Colon metabolites after Citrobacter rodentium infection in Acod1-deficient mice

Mice lacking aconitate decarboxylase 1 (Acod1), the enzyme that makes the anti-inflammatory metabolite itaconate, were infected orally with Citrobacter rodentium and sampled 14 days later. They were compared with uninfected Acod1-deficient mice. Without Acod1, the infection causes more weight loss and colon injury than in wild-type mice.

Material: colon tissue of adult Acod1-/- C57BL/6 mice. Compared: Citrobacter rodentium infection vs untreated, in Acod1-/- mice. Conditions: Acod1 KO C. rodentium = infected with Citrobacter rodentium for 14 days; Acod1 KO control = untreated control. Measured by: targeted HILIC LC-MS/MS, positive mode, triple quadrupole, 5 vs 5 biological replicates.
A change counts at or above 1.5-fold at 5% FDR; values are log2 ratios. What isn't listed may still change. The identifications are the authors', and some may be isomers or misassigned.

Of 36 compounds tested, 6 were higher and 6 lower in “Acod1 KO C. rodentium” than in “Acod1 KO control”.

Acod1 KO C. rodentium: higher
Cytidine: +1.4, 5/5 agree, q=0.0008; Aminoadipic acid: +1.4, 5/5 agree, q=0.009; Citrulline: +1.4, 5/5 agree, q=0.003; Guanidinoacetic acid: +0.9, 5/5 agree, q=0.005; Glutamic acid: +0.7, 5/5 agree, q=0.005.

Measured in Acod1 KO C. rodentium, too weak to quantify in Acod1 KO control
Cytosine: 4/5 replicates.

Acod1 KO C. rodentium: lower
Inosine: -4.1, 5/5 agree, q=0.0008; Hypoxanthine: -1.6, 5/5 agree, q=0.0003; Trimethylamine N-oxide: -1.6, 5/5 agree, q=0.005; Creatinine: -1.0, 5/5 agree, q=0.006; GABA: -0.9, 5/5 agree, q=0.01.

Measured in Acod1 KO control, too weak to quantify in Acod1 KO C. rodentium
Histamine: 5/5 replicates.

The purine breakdown products inosine and hypoxanthine fall sharply, in line with the purine metabolism changes that mark colitis in these mice. Citrulline, aminoadipic acid and cytidine rise.